== Aldo-keto reductase family 1 member B1 (AKR1B1) in Oryctolagus cuniculus ==

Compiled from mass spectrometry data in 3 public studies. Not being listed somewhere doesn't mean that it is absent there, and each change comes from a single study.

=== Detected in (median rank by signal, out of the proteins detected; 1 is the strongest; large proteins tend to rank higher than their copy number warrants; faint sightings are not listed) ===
* seminal plasma	no. 14 of 460 (1 study)
* heart left ventricle	no. 460 of 4300 (1 study)
* adipose-derived mesenchymal stem cells	no. 1200 of 1800 (1 study)

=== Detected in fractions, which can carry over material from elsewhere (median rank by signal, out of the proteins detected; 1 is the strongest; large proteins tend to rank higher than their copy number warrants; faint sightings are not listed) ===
* sperm, membranes	no. 27 of 680 (1 study)